Triticum aestivum CFC21_106668 Bifunctional inhibitor/plant lipid transfer protein/seed storage helical domain-containing protein

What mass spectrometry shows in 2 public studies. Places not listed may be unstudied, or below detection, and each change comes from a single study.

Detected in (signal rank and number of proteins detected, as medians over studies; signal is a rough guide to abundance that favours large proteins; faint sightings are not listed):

* sourdough bread (microbial community with Triticum aestivum) | rank 33 of 1800 (1 study)
* yeast bread (Triticum aestivum with Saccharomyces cerevisiae) | rank 36 of 1400 (1 study)

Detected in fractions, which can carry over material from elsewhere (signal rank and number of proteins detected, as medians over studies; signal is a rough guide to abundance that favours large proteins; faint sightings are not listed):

* grain, chloroform-methanol extract | rank 8 of 140 (1 study)